LOC_Os12g10784 – 3-deoxy-8-phosphooctulonate synthase in Oryza sativa

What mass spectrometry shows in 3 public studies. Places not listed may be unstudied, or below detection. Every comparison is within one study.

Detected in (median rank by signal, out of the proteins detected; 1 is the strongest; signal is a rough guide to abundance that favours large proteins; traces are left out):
* shoot (Oryza sativa with Rhizoctonia solani)  no. 740 of 4300 (1 study)
* shoot  no. 800 of 4300 (1 study)
* leaf (Oryza sativa with Magnaporthe oryzae)  no. 840 of 2300 (1 study)
* anther  no. 930 of 1600 (1 study)